# TCDM_07892 (NADH-dependent fumarate reductase) in Trypanosoma cruzi [V5B917]

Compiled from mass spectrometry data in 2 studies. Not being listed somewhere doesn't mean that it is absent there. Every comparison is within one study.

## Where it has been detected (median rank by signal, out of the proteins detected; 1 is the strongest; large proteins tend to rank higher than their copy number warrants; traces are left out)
- cultured cells: no. 2100 of 3400 (2 studies, 2100 to 2200)

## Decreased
- Trypanosoma cruzi Sylvio X10 metacyclic trypomastigotes purified from culture vs Trypanosoma cruzi Sylvio X10 epimastigotes from axenic culture; metacyclic trypomastigotes vs epimastigotes: 2.2x (n=4)
- Trypanosoma cruzi Sylvio X10 amastigotes purified from infected H9-C2 cardiomyocyte cultures vs Trypanosoma cruzi Sylvio X10 epimastigotes from axenic culture; amastigotes vs epimastigotes: 6.9x (n=4)
- Trypanosoma cruzi Sylvio X10 cell culture-derived trypomastigotes from infected H9-C2 cardiomyocyte cultures vs Trypanosoma cruzi Sylvio X10 epimastigotes from axenic culture; cell-derived trypomastigotes vs epimastigotes: 2.8x (n=4)